Title: Phosphopantothenoylcysteine decarboxylase/phosphopantothenate--cysteine ligase (coaBC) in Pseudomonas putida

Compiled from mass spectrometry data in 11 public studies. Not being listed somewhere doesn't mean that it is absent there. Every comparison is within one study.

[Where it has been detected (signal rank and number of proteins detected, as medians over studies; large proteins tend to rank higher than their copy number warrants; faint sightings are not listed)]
* cultured cells	rank 630 of 1900 (11 studies, middle half 580 to 800)

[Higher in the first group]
* engineered Pseudomonas putida KT2440 strain grown in M9 minimal medium | p-coumarate added to D-alanine and L-malate vs D-alanine and L-malate alone | 2.6-fold (n=3)
* Pseudomonas putida KT2440 strain HGL0496 cultured in M9 glucose medium | isoprenol vs no isoprenol | 1.5-fold (n=3)
* Pseudomonas putida KT2440 strain HGL0640 cultured in M9 glucose medium | isoprenol vs no isoprenol | 1.6-fold (n=3)

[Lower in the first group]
* engineered Pseudomonas putida KT2440 strain grown in M9 minimal medium | L-malate added to D-alanine vs D-alanine alone | 2.2-fold (n=3)
* cells of engineered Pseudomonas putida KT2440 strains | high sugar mixture vs glucose minimal medium, evolved strain LSM1 | 1.7-fold (n=4)